== Pseudomonas putida clpA ATP-dependent Clp protease, ATP-binding subunit ClpA ==

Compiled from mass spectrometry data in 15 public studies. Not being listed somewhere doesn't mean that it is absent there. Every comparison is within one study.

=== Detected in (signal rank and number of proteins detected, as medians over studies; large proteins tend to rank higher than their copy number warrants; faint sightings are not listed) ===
cultured cells; #240 of 2000 (14 studies, middle half 190 to 510)

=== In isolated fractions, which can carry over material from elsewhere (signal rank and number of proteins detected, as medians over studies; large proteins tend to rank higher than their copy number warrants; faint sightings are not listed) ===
cultured cells, membranes; #220 of 2400 (1 study)

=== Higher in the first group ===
acetate vs glucose as carbon source [Pseudomonas putida KT2440 wild-type strain cultures]: 1.9x (n=3)
1 g/L isoprenol vs glucose [Pseudomonas putida KT2440 wild-type cells carrying plasmid pTE518]: 1.9x (n=2)
2 g/L isoprenol vs glucose [Pseudomonas putida KT2440 wild-type cells carrying plasmid pTE518]: 2.2x (n=2)
CRISPRi PP_0751+PP_1317 vs control strain [Pseudomonas putida KT2440 CRISPRi strains engineered for isoprenol production]: 1.5x (n=3)

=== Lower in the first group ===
isoprenol vs no isoprenol [Pseudomonas putida KT2440 strain HGL0638 cultured in M9 glucose medium]: 1.6x (n=3)
24 h vs 8 h in deepwell plates [Pseudomonas putida KT2440 engineered strain 2595]: 3.4x (n=3)
48 h vs 8 h in deepwell plates [Pseudomonas putida KT2440 engineered strain 2595]: 4.3x (n=3)
48 h vs 8 h in tubes [Pseudomonas putida KT2440 engineered strain 2595]: 2.1x (n=3)
CRISPRi of PP_0812, PP_0815 vs control strain [Pseudomonas putida KT2440 isoprenol-producing CRISPRi strains]: 2.2x (n=3)
CRISPRi of PP_0812, PP_1769 vs control strain [Pseudomonas putida KT2440 isoprenol-producing CRISPRi strains]: 1.6x (n=3)
CRISPRi of PP_0812, PP_4189 vs control strain [Pseudomonas putida KT2440 isoprenol-producing CRISPRi strains]: 2x (n=3)
CRISPRi of PP_0813, PP_0814 vs control strain [Pseudomonas putida KT2440 isoprenol-producing CRISPRi strains]: 1.7x (n=3)
CRISPRi PP_0368+PP_0437 vs control strain [Pseudomonas putida KT2440 CRISPRi strains engineered for isoprenol production]: 1.5x (n=3)
CRISPRi PP_0368+PP_0812+PP_0813+PP_0815 vs control strain [Pseudomonas putida KT2440 CRISPRi strains engineered for isoprenol production]: 1.8x (n=3)
CRISPRi PP_0368+PP_0812+PP_0814 vs control strain [Pseudomonas putida KT2440 CRISPRi strains engineered for isoprenol production]: 1.6x (n=3)
CRISPRi PP_0368+PP_0812+PP_0815+PP_2136 vs control strain [Pseudomonas putida KT2440 CRISPRi strains engineered for isoprenol production]: 1.6x (n=3); this study has 7 more such comparisons